Title: Protein YIPF2 (Yipf2), Rattus norvegicus [Q5XIT3]

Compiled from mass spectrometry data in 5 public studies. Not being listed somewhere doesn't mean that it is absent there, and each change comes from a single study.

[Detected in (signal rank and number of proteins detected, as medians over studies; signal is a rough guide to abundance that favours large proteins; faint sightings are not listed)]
- submandibular gland: #1200 of 4700 (1 study)
- glomerulus: #4100 of 6200 (1 study)
- bone marrow mesenchymal stromal cells: #4600 of 7300 (1 study)
- INS-1E cells: #5600 of 10000 (1 study)

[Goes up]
- membrane-enriched fraction of rat L6 myoblast cell line differentiated into myotubes; 3 days of differentiation vs undifferentiated myoblasts: 1.3× (n=3)
- membrane-enriched fraction of rat L6 myoblast cell line differentiated into myotubes; 7-day myotubes vs undifferentiated myoblasts: 1.5× (n=3)

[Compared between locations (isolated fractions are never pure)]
- Rattus norvegicus INS-1E cells; cytoplasm vs total lysate: 6.4× lower (n=3)